**NAD(P)-linked oxidoreductase superfamily protein (At2g21250), Arabidopsis thaliana**

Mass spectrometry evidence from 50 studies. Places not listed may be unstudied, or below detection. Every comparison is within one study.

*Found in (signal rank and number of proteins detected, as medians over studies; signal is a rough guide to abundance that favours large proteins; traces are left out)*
• shoot	#620 of 6000 (3 studies, 220 to 1200)
• root	#820 of 7100 (4 studies, 360 to 1600)
• rosette	#570 of 3100 (4 studies, 530 to 750)
• seed	#420 of 1400 (3 studies, 410 to 490)
• leaf trichomes	#460 of 940 (1 study)
• seedling	#970 of 4100 (14 studies, middle half 660 to 1300)
• leaf epidermis	#950 of 3700 (1 study)
• leaf	#820 of 2500 (13 studies, middle half 740 to 1100)
• whole plant	#1300 of 4600 (5 studies, 390 to 3100)
• leaf epidermis (Arabidopsis thaliana with Fusarium graminearum)	#1100 of 3600 (1 study)
• seedling (Arabidopsis thaliana with Actinacidiphila cocklensis)	#1200 of 2400 (1 study)
• seedling (Arabidopsis thaliana with Actinacidiphila bryophytorum)	#1300 of 2400 (1 study)
• mature pollen	#1900 of 3700 (1 study)
• dry seed	#1700 of 2800 (1 study)

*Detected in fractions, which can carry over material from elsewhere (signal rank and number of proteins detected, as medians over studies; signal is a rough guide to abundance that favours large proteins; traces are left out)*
• cell suspension culture, soluble fraction	#160 of 6000 (1 study)
• hypocotyl, cytosol	#300 of 2900 (1 study)
• leaf, apoplastic fluid	#380 of 1300 (1 study)
• cotyledon, soluble fraction	#520 of 1800 (1 study)
• seed, monosomes	#1000 of 6300 (1 study)
• seed, polysomes	#1800 of 6400 (1 study)

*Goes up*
• Cvi-0 vs Col-0, imbibed seeds, monosomal fraction — seeds of Arabidopsis thaliana accession Cvi-0 vs seeds of Arabidopsis thaliana accession Col-0 — 2.1-fold (n=3)
• Cvi-0 vs Col-0, imbibed seeds, polysomal fraction — seeds of Arabidopsis thaliana accession Cvi-0 vs seeds of Arabidopsis thaliana accession Col-0 — 2.2-fold (n=3)
• var1-1 mutant vs wild type, under cold stress at 12 °C — whole Arabidopsis thaliana plants — 1.8-fold (n=3)

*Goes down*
• 72 h vs 48 h after imbibition — seeds of Arabidopsis thaliana Col-0 — 1.9-fold (n=3)

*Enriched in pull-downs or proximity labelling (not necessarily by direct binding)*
• MKK2-TurboID pull-down vs TurboID alone — streptavidin-enriched biotinylated proteins from aerial parts of estradiol-induced transgenic Arabidopsis thaliana plants — quantified only in MKK2-TurboID (n=3)

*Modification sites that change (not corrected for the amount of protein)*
• K35 ubiquitination (K-ε-GG) (AT2G21250): dexamethasone (10 µM, 6 h, VND7 induction) vs mock, in VND7-VP16-GR line — 10-day-old Arabidopsis thaliana seedlings — 1.8-fold lower (n=4)